Proteins of whole blood cell pellets from healthy adults, processed on volumetric absorptive microsampling devices (rows 1–340 of 3403)

Frozen whole blood cell pellets from healthy adults, collected as controls for a non-small cell lung cancer biomarker study, were diluted in saline buffer and absorbed onto volumetric absorptive microsampling (VAMS) tips. The dried tips were washed with lithium chloride and Tris before proteins were reduced, alkylated and digested with trypsin directly on the device. Peptides were measured by data-independent acquisition mass spectrometry.

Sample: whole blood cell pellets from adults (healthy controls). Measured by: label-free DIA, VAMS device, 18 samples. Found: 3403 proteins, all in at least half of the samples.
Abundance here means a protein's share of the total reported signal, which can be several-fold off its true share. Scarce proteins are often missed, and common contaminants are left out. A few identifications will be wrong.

- SLC4A1 (Band 3 anion transport protein) — 12%
- SLC2A1 (Solute carrier family 2, facilitated glucose transporter member 1) — 6.3%
- HBB (Hemoglobin subunit beta) — 5.6%
- STOM (Stomatin) — 4.7%
- HBA1 (Hemoglobin subunit alpha) — 3.9%
- CA1 (Carbonic anhydrase 1) — 3.8%
- HBD (Hemoglobin subunit delta) — 2.9%
- EPB42 (Protein 4.2) — 2.2%
- GAPDH (Glyceraldehyde-3-phosphate dehydrogenase) — 1.3%
- ALB (Albumin) — 1.2%
- H2AX (Histone H2AX) — 1.2%
- ACTB/ACTG1 (Actin, cytoplasmic 1) — 1.2%
- HBG1/HBG2 (Hemoglobin subunit gamma-1) — 1.2%
- H2BK1 (Histone H2B type 2-K1) — 1.1%
- ANK1 (Ankyrin-1) — 1.1%
- CA2 (Carbonic anhydrase 2) — 1.1%
- BLVRB (Flavin reductase (NADPH)) — 1%
- SPTA1 (Spectrin alpha chain, erythrocytic 1) — 0.98%
- SPTB (Spectrin beta chain, erythrocytic) — 0.94%
- RAN (GTP-binding nuclear protein Ran) — 0.93%
- DEFA1/DEFA3 (Neutrophil defensin 1) — 0.86%
- CD47 (Leukocyte surface antigen CD47) — 0.67%
- H2BC11/H2BC12L/H2BC5/… (Histone H2B type 1-J) — 0.66%
- H3-7 (Histone H3-7) — 0.66%
- PRDX2 (Peroxiredoxin-2) — 0.65%
- H4C1 (Histone H4) — 0.6%
- AK1 (Adenylate kinase isoenzyme 1) — 0.57%
- RPS27A (Ubiquitin-ribosomal protein eS31 fusion protein) — 0.54%
- ACP1 (Low molecular weight phosphotyrosine protein phosphatase) — 0.53%
- EPB41 (Protein 4.1) — 0.5%
- CAND1 (Cullin-associated NEDD8-dissociated protein 1) — 0.44%
- FLOT1 (Flotillin-1) — 0.41%
- CAPN1 (Calpain-1 catalytic subunit) — 0.41%
- SLC14A1 (Urea transporter 1) — 0.39%
- CD59 (CD59 glycoprotein) — 0.37%
- GSTO1 (Glutathione S-transferase omega-1) — 0.36%
- SPTBN2/SPTB/SPTBN1 (Spectrin beta chain, non-erythrocytic 2) — 0.35%
- CAPNS1 (Calpain small subunit 1) — 0.32%
- S100A6 (Protein S100-A6) — 0.32%
- FLOT2 (Flotillin-2) — 0.31%
- RNH1 (Ribonuclease inhibitor) — 0.31%
- MPP1 (55 kDa erythrocyte membrane protein) — 0.29%
- PGK1 (Phosphoglycerate kinase 1) — 0.28%
- VTN (Vitronectin) — 0.27%
- TUBA4A/TUBA1C/TUBA8 (Tubulin alpha-4A chain) — 0.27%
- GYPA (Glycophorin-A) — 0.27%
- PRPS1 (Ribose-phosphate pyrophosphokinase 1) — 0.26%
- ADSL (Adenylosuccinate lyase) — 0.26%
- LDHB (L-lactate dehydrogenase B chain) — 0.25%
- H3C1/H3-3A/H3-4/… (Histone H3.1) — 0.25%
- PRPS2/PRPS1 (Ribose-phosphate pyrophosphokinase 2) — 0.24%
- RHAG (Ammonium transporter Rh type A) — 0.23%
- ESD (S-formylglutathione hydrolase) — 0.23%
- SELENBP1 (Methanethiol oxidase) — 0.23%
- YOD1 (Ubiquitin thioesterase OTU1) — 0.22%
- CYBRD1 (Plasma membrane ascorbate-dependent reductase CYBRD1) — 0.22%
- APOA1 (Apolipoprotein A-I) — 0.21%
- CTSG (Cathepsin G) — 0.2%
- APOB (Apolipoprotein B-100) — 0.2%
- TUBB4B (Tubulin beta-4B chain) — 0.2%
- PPP2R1A (Serine/threonine-protein phosphatase 2A 65 kDa regulatory subunit A alpha isoform) — 0.2%
- LTF (Lactotransferrin) — 0.2%
- BPGM (Bisphosphoglycerate mutase) — 0.18%
- TUBA1C (Tubulin alpha-1C chain) — 0.18%
- S100A4 (Protein S100-A4) — 0.18%
- ITGA2B (Integrin alpha-IIb) — 0.18%
- CLTCL1/CLTC (Clathrin heavy chain 2) — 0.17%
- ALDOA (Fructose-bisphosphate aldolase A) — 0.16%
- IGHG1 (Immunoglobulin heavy constant gamma 1) — 0.16%
- APEH (Acylamino-acid-releasing enzyme) — 0.16%
- MYH9 (Myosin-9) — 0.16%
- MDH1 (Malate dehydrogenase, cytoplasmic) — 0.15%
- SRI (Sorcin) — 0.15%
- FLNA (Filamin-A) — 0.15%
- GPX1 (Glutathione peroxidase 1) — 0.15%
- KPNB1 (Importin subunit beta-1) — 0.14%
- CCT3 (T-complex protein 1 subunit gamma) — 0.14%
- CCT7 (T-complex protein 1 subunit eta) — 0.14%
- GP1BB (Platelet glycoprotein Ib beta chain) — 0.13%
- BLVRA (Biliverdin reductase A) — 0.13%
- HINT1 (Adenosine 5'-monophosphoramidase HINT1) — 0.13%
- RAC1 (Ras-related C3 botulinum toxin substrate 1) — 0.13%
- XPO7 (Exportin-7) — 0.13%
- AZU1 (Azurocidin) — 0.13%
- CCT5 (T-complex protein 1 subunit epsilon) — 0.12%
- CA3 (Carbonic anhydrase 3) — 0.12%
- RAP2A/RAP2B/RAP2C (Ras-related protein Rap-2a) — 0.12%
- CLTC (Clathrin heavy chain 1) — 0.12%
- CCT6A (T-complex protein 1 subunit zeta) — 0.12%
- PSMB5 (Proteasome subunit beta type-5) — 0.12%
- TPP2 (Tripeptidyl-peptidase 2) — 0.11%
- PSMD5 (26S proteasome non-ATPase regulatory subunit 5) — 0.11%
- PPIA (Peptidyl-prolyl cis-trans isomerase A) — 0.11%
- RAP1B/RAP1A (Ras-related protein Rap-1b) — 0.11%
- CCT4 (T-complex protein 1 subunit delta) — 0.11%
- CAND2/CAND1 (Cullin-associated NEDD8-dissociated protein 2) — 0.11%
- TGM2 (Protein-glutamine gamma-glutamyltransferase 2) — 0.11%
- PFKL (ATP-dependent 6-phosphofructokinase, liver type) — 0.11%
- ACLY (ATP-citrate synthase) — 0.11%
- SLC2A3/SLC2A14 (Solute carrier family 2, facilitated glucose transporter member 3) — 0.1%
- APOA2 (Apolipoprotein A-II) — 0.1%
- ERMAP (Erythroid membrane-associated protein) — 0.1%
- PSMA1 (Proteasome subunit alpha type-1) — 0.1%
- MTHFD1 (C-1-tetrahydrofolate synthase, cytoplasmic) — 0.099%
- CCT8 (T-complex protein 1 subunit theta) — 0.098%
- IPO7 (Importin-7) — 0.097%
- LTA4H (Leukotriene A-4 hydrolase) — 0.097%
- HBQ1 (Hemoglobin subunit theta-1) — 0.097%
- SLC29A1 (Equilibrative nucleoside transporter 1) — 0.097%
- ENDOD1 (Endonuclease domain-containing 1 protein) — 0.097%
- ITGB3 (Integrin beta-3) — 0.095%
- KEL (Kell blood group glycoprotein) — 0.095%
- RAC3/RAC1 (Ras-related C3 botulinum toxin substrate 3) — 0.094%
- PSMC1 (26S proteasome regulatory subunit 4) — 0.094%
- PARK7 (Parkinson disease protein 7) — 0.094%
- SORD (Sorbitol dehydrogenase) — 0.093%
- ALDH16A1 (Aldehyde dehydrogenase family 16 member A1) — 0.093%
- MIF (Macrophage migration inhibitory factor) — 0.092%
- ADD2 (Beta-adducin) — 0.091%
- APOE (Apolipoprotein E) — 0.091%
- IGKC (Immunoglobulin kappa constant) — 0.09%
- TUBB (Tubulin beta chain) — 0.09%
- PDXP (Chronophin) — 0.089%
- PGD (6-phosphogluconate dehydrogenase, decarboxylating) — 0.088%
- IPO9 (Importin-9) — 0.088%
- CAT (Catalase) — 0.086%
- TCP1 (T-complex protein 1 subunit alpha) — 0.085%
- LDHA (L-lactate dehydrogenase A chain) — 0.085%
- TUBB1 (Tubulin beta-1 chain) — 0.084%
- PPP2CB/PPP2CA (Serine/threonine-protein phosphatase 2A catalytic subunit beta isoform) — 0.084%
- HBG2 (Hemoglobin subunit gamma-2) — 0.084%
- PDCD6IP (Programmed cell death 6-interacting protein) — 0.082%
- FERMT3 (Fermitin family homolog 3) — 0.081%
- GAPVD1 (GTPase-activating protein and VPS9 domain-containing protein 1) — 0.081%
- RHOC/RHOA (Rho-related GTP-binding protein RhoC) — 0.081%
- NAPA (Alpha-soluble NSF attachment protein) — 0.08%
- IGHG2 (Immunoglobulin heavy constant gamma 2) — 0.079%
- EPX (Eosinophil peroxidase) — 0.079%
- FGB (Fibrinogen beta chain) — 0.079%
- HEBP1 (Heme-binding protein 1) — 0.079%
- BSG (Basigin) — 0.078%
- XPO1 (Exportin-1) — 0.077%
- PAFAH1B3 (Platelet-activating factor acetylhydrolase IB subunit alpha1) — 0.077%
- THBS1 (Thrombospondin-1) — 0.077%
- AHCY (Adenosylhomocysteinase) — 0.077%
- RHD (Blood group Rh(D) polypeptide) — 0.076%, detected in 17 of 18
- RNF123 (E3 ubiquitin-protein ligase RNF123) — 0.076%
- ENO1 (Alpha-enolase) — 0.076%
- EIF5A (Eukaryotic translation initiation factor 5A-1) — 0.075%
- CD44 (CD44 antigen) — 0.074%
- CDC42 (Cell division control protein 42 homolog) — 0.074%
- FBXO7 (F-box only protein 7) — 0.074%
- PEBP1 (Phosphatidylethanolamine-binding protein 1) — 0.074%
- LXN (Latexin) — 0.072%
- IPO5 (Importin-5) — 0.071%
- ARF3/ARF1 (ADP-ribosylation factor 3) — 0.071%
- UBR4 (E3 ubiquitin-protein ligase UBR4) — 0.07%
- DERA (Deoxyribose-phosphate aldolase) — 0.07%
- PSMD13 (26S proteasome non-ATPase regulatory subunit 13) — 0.07%
- PRDX6 (Peroxiredoxin-6) — 0.069%
- PSMB6 (Proteasome subunit beta type-6) — 0.069%
- RAP2B (Ras-related protein Rap-2b) — 0.068%
- CLIC1 (Chloride intracellular channel protein 1) — 0.068%
- ACTBL2 (Beta-actin-like protein 2) — 0.067%
- NRAS/HRAS/KRAS (GTPase NRas) — 0.067%
- FLNB/FLNA/FLNC (Filamin-B) — 0.067%
- MPST (3-mercaptopyruvate sulfurtransferase) — 0.066%
- UBE2O ((E3-independent) E2 ubiquitin-conjugating enzyme) — 0.066%
- LGALS8 (Galectin-8) — 0.065%
- ADD1 (Alpha-adducin) — 0.065%
- CAMP (Cathelicidin antimicrobial peptide) — 0.064%
- CFL1 (Cofilin-1) — 0.064%
- LPA (Apolipoprotein(a)) — 0.063%
- GFUS (GDP-L-fucose synthase) — 0.063%
- HMBS (Porphobilinogen deaminase) — 0.062%
- F5 (Coagulation factor V) — 0.062%
- USP9X (Ubiquitin carboxyl-terminal hydrolase 9X) — 0.06%
- FN3K (Fructosamine-3-kinase) — 0.06%
- PSMC4 (26S proteasome regulatory subunit 6B) — 0.06%
- PCMT1 (Protein-L-isoaspartate(D-aspartate) O-methyltransferase) — 0.058%
- GP9 (Platelet glycoprotein IX) — 0.058%
- PSMC2 (26S proteasome regulatory subunit 7) — 0.058%
- NAPRT (Nicotinate phosphoribosyltransferase) — 0.057%
- AQP1 (Aquaporin-1) — 0.057%
- CYB5R3 (NADH-cytochrome b5 reductase 3) — 0.057%
- GP1BA (Platelet glycoprotein Ib alpha chain) — 0.057%
- PSMC5 (26S proteasome regulatory subunit 8) — 0.057%
- PIP4K2A (Phosphatidylinositol 5-phosphate 4-kinase type-2 alpha) — 0.057%
- CARHSP1 (Calcium-regulated heat-stable protein 1) — 0.056%
- HBM (Hemoglobin subunit mu) — 0.056%
- PSMB2 (Proteasome subunit beta type-2) — 0.056%
- APOH (Beta-2-glycoprotein 1) — 0.054%
- ABHD14B (Putative protein-lysine deacylase ABHD14B) — 0.054%
- PLSCR1 (Phospholipid scramblase 1) — 0.054%
- TLN1 (Talin-1) — 0.054%
- APRT (Adenine phosphoribosyltransferase) — 0.054%
- SEC14L4 (SEC14-like protein 4) — 0.053%
- PSMD11 (26S proteasome non-ATPase regulatory subunit 11) — 0.053%
- CMBL (Carboxymethylenebutenolidase homolog) — 0.053%
- PSMC6 (26S proteasome regulatory subunit 10B) — 0.053%
- IGHA1 (Immunoglobulin heavy constant alpha 1) — 0.052%
- DMTN (Dematin) — 0.052%
- WDR1 (WD repeat-containing protein 1) — 0.051%
- CSE1L (Exportin-2) — 0.051%
- USP9Y/USP9X (Ubiquitin carboxyl-terminal hydrolase 9Y) — 0.051%
- DDI2 (Protein DDI1 homolog 2) — 0.051%
- F11R (Junctional adhesion molecule A) — 0.051%
- GLIPR2 (Golgi-associated plant pathogenesis-related protein 1) — 0.05%
- LANCL1 (Glutathione S-transferase LANCL1) — 0.05%
- RAB1B (Ras-related protein Rab-1B) — 0.05%
- KNG1 (Kininogen-1) — 0.05%
- PGLS (6-phosphogluconolactonase) — 0.049%
- S100A8 (Protein S100-A8) — 0.049%
- ATP2B4 (Plasma membrane calcium-transporting ATPase 4) — 0.049%
- CALR (Calreticulin) — 0.049%
- C4BPA (C4b-binding protein alpha chain) — 0.049%
- CD55 (Complement decay-accelerating factor) — 0.049%
- RP2 (Protein XRP2) — 0.048%
- VCP (Transitional endoplasmic reticulum ATPase) — 0.048%
- PTPA (Serine/threonine-protein phosphatase 2A activator) — 0.048%
- PSMB3 (Proteasome subunit beta type-3) — 0.048%
- GCLC (Glutamate--cysteine ligase catalytic subunit) — 0.047%
- PSMC3 (26S proteasome regulatory subunit 6A) — 0.047%
- EEF1A1/EEF1A2 (Elongation factor 1-alpha 1) — 0.047%
- TMBIM1 (Protein lifeguard 3) — 0.046%
- NSF (Vesicle-fusing ATPase) — 0.046%
- C3 (Complement C3) — 0.045%
- ACTR1B/ACTR1A (Beta-centractin) — 0.045%
- MAP2K3 (Dual specificity mitogen-activated protein kinase kinase 3) — 0.044%
- TUBAL3/TUBA4A/TUBA1C/… (Tubulin alpha chain-like 3) — 0.044%
- FGA (Fibrinogen alpha chain) — 0.044%
- RAB5B (Ras-related protein Rab-5B) — 0.044%
- PFKM (ATP-dependent 6-phosphofructokinase, muscle type) — 0.044%
- OXSR1 (Serine/threonine-protein kinase OSR1) — 0.043%
- IGHM (Immunoglobulin heavy constant mu) — 0.043%
- PSMD12 (26S proteasome non-ATPase regulatory subunit 12) — 0.043%
- GLOD4 (Glyoxalase domain-containing protein 4) — 0.043%
- RTN3 (Reticulon-3) — 0.042%
- GCLM (Glutamate--cysteine ligase regulatory subunit) — 0.042%
- TF (Serotransferrin) — 0.042%
- PON1 (Serum paraoxonase/arylesterase 1) — 0.042%
- PSMD14 (26S proteasome non-ATPase regulatory subunit 14) — 0.042%
- FDPS (Farnesyl pyrophosphate synthase) — 0.042%
- GPS1 (COP9 signalosome complex subunit 1) — 0.042%
- FGG (Fibrinogen gamma chain) — 0.041%
- A2M (Alpha-2-macroglobulin) — 0.041%
- FSCN1 (Fascin) — 0.041%
- PSMA4 (Proteasome subunit alpha type-4) — 0.041%
- COPS2 (COP9 signalosome complex subunit 2) — 0.041%
- STX7 (Syntaxin-7) — 0.04%
- BCAM (Basal cell adhesion molecule) — 0.04%
- CCT2 (T-complex protein 1 subunit beta) — 0.04%
- AGO2 (Protein argonaute-2) — 0.04%
- HSPA4 (Heat shock 70 kDa protein 4) — 0.039%
- PYCR3 (Pyrroline-5-carboxylate reductase 3) — 0.039%
- ILK (Scaffold protein ILK) — 0.039%
- CANX (Calnexin) — 0.039%
- AP2A1 (AP-2 complex subunit alpha-1) — 0.039%
- SEC22B (Vesicle-trafficking protein SEC22b) — 0.039%
- PGP (Glycerol-3-phosphate phosphatase) — 0.039%
- PKM (Pyruvate kinase PKM) — 0.039%
- PF4 (Platelet factor 4) — 0.038%
- ICAM4 (Intercellular adhesion molecule 4) — 0.038%
- PFN1 (Profilin-1) — 0.038%
- RIC8A (Chaperone Ric-8A) — 0.038%
- TBC1D24 (TBC1 domain family member 24) — 0.038%
- BROX (BRO1 domain-containing protein BROX) — 0.037%
- LYPLA1 (Acyl-protein thioesterase 1) — 0.036%
- ARPC1B (Actin-related protein 2/3 complex subunit 1B) — 0.036%
- FN3KRP (Ketosamine-3-kinase) — 0.036%
- CISD2 (CDGSH iron-sulfur domain-containing protein 2) — 0.036%
- PRDX1 (Peroxiredoxin-1) — 0.036%
- PRMT5 (Protein arginine N-methyltransferase 5) — 0.035%
- ABCB6 (ATP-binding cassette sub-family B member 6) — 0.035%
- GNG5 (Guanine nucleotide-binding protein G(I)/G(S)/G(O) subunit gamma-5) — 0.035%
- SAA4 (Serum amyloid A-4 protein) — 0.035%
- PGM2 (Phosphopentomutase) — 0.035%
- XK (Endoplasmic reticulum membrane adapter protein XK) — 0.035%
- MYL6 (Myosin light polypeptide 6) — 0.035%
- MPIG6B (Megakaryocyte and platelet inhibitory receptor G6b) — 0.035%
- FASN (Fatty acid synthase) — 0.035%
- PSMD2 (26S proteasome non-ATPase regulatory subunit 2) — 0.035%
- APOC1 (Apolipoprotein C-I) — 0.035%
- CD36 (Platelet glycoprotein 4) — 0.034%
- SLC25A5/SLC25A6 (ADP/ATP translocase 2) — 0.034%
- GDI2 (Rab GDP dissociation inhibitor beta) — 0.034%
- DNM2 (Dynamin-2) — 0.034%
- UROD (Uroporphyrinogen decarboxylase) — 0.034%
- PSMA7 (Proteasome subunit alpha type-7) — 0.034%
- TMT1A (Thiol S-methyltransferase TMT1A) — 0.034%
- WIPI2 (WD repeat domain phosphoinositide-interacting protein 2) — 0.034%
- WDR77 (Methylosome protein WDR77) — 0.034%
- CBR1 (Carbonyl reductase [NADPH] 1) — 0.034%
- MAP2K2 (Dual specificity mitogen-activated protein kinase kinase 2) — 0.034%
- ATIC (Bifunctional purine biosynthesis protein ATIC) — 0.033%
- PSMA2 (Proteasome subunit alpha type-2) — 0.033%
- CORO1A (Coronin-1A) — 0.033%
- LMAN2 (Vesicular integral-membrane protein VIP36) — 0.033%
- ANKFY1 (Rabankyrin-5) — 0.033%
- PGM2L1 (Glucose 1,6-bisphosphate synthase) — 0.033%
- HAGH (Hydroxyacylglutathione hydrolase, mitochondrial) — 0.033%
- PSMF1 (Proteasome inhibitor PI31 subunit) — 0.033%
- FN1 (Fibronectin) — 0.033%
- H1-4/H1-3/H1-2 (Histone H1.4) — 0.033%
- GNB1 (Guanine nucleotide-binding protein G(I)/G(S)/G(T) subunit beta-1) — 0.032%
- PSMD6 (26S proteasome non-ATPase regulatory subunit 6) — 0.032%
- ALDH9A1 (4-trimethylaminobutyraldehyde dehydrogenase) — 0.032%
- ACTR1A (Alpha-centractin) — 0.032%
- RBX1 (E3 ubiquitin-protein ligase RBX1) — 0.032%
- COPS3 (COP9 signalosome complex subunit 3) — 0.032%
- BPI (Bactericidal permeability-increasing protein) — 0.032%
- USP14 (Ubiquitin carboxyl-terminal hydrolase 14) — 0.031%
- RPE (Ribulose-phosphate 3-epimerase) — 0.031%
- UBE2V1/UBE2V2 (Ubiquitin-conjugating enzyme E2 variant 1) — 0.031%
- IGLL5 (Immunoglobulin lambda-like polypeptide 5) — 0.031%
- IGLC2/IGLC3 (Immunoglobulin lambda constant 2) — 0.031%
- G6PD (Glucose-6-phosphate 1-dehydrogenase) — 0.031%
- PIEZO1 (Piezo-type mechanosensitive ion channel component 1) — 0.031%
- TANGO2 (Transport and Golgi organization protein 2 homolog) — 0.03%
- HP/HPR (Haptoglobin) — 0.03%
- AP2B1 (AP-2 complex subunit beta) — 0.03%
- CLU (Clusterin) — 0.03%
- VAPA (Vesicle-associated membrane protein-associated protein A) — 0.03%
- COPS4 (COP9 signalosome complex subunit 4) — 0.03%
- KRAS (GTPase KRas) — 0.03%
- LGALS3 (Galectin-3) — 0.029%
- PSMA5 (Proteasome subunit alpha type-5) — 0.029%
- CALM1/CALM2/CALM3 (Calmodulin-1) — 0.029%
- HPRT1 (Hypoxanthine-guanine phosphoribosyltransferase) — 0.029%
- AP2M1 (AP-2 complex subunit mu) — 0.029%
- PKLR (Pyruvate kinase PKLR) — 0.029%
- ATP2A3 (Sarcoplasmic/endoplasmic reticulum calcium ATPase 3) — 0.029%
- UBA1 (Ubiquitin-like modifier-activating enzyme 1) — 0.029%
- SLC40A1 (Ferroportin) — 0.028%
- TTLL12 (Tubulin--tyrosine ligase-like protein 12) — 0.028%
- EIF4A1 (Eukaryotic initiation factor 4A-I) — 0.028%
- COPS5 (COP9 signalosome complex subunit 5) — 0.028%
- CD9 (CD9 antigen) — 0.028%
- PPP2R1B (Serine/threonine-protein phosphatase 2A 65 kDa regulatory subunit A beta isoform) — 0.028%
- TAGLN2 (Transgelin-2) — 0.028%

Red cell membrane and cytoskeletal proteins lead the list, including band 3 (SLC4A1), the glucose transporter GLUT1, stomatin, protein 4.2, ankyrin-1 and the erythrocyte spectrins, alongside the hemoglobins and carbonic anhydrase 1. White cell proteins such as neutrophil defensins and histones also appear, together with some residual plasma albumin and vitronectin. Values are percentage shares of the total protein signal, not absolute amounts.